TKT Transketolase, Equus caballus [A0A9L0SW60]

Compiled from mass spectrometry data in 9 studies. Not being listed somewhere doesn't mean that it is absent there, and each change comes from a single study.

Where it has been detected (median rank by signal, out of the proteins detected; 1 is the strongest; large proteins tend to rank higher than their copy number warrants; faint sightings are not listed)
  articular cartilage | no. 82 of 3000 (1 study)
  yolk sac fluid | no. 55 of 660 (1 study)
  common digital extensor tendon | no. 140 of 3800 (1 study)
  superficial digital flexor tendon | no. 180 of 4600 (1 study)
  deep digital flexor tendon | no. 170 of 3900 (1 study)
  uterine fluid | no. 59 of 360 (1 study)
  myofibroblasts | no. 190 of 3200 (1 study)
  dental pulp | no. 140 of 880 (1 study)
  endometrium | no. 340 of 2000 (1 study)
  right atrium | no. 530 of 3900 (2 studies, 480 to 580)
  left atrium | no. 480 of 3100 (3 studies, 400 to 660)
  right ventricle | no. 710 of 4600 (1 study)
  left ventricle | no. 800 of 3600 (2 studies, 740 to 850)

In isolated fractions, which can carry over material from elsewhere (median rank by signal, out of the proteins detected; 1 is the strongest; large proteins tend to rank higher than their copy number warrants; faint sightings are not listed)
  myofibroblasts, culture medium | no. 68 of 610 (1 study)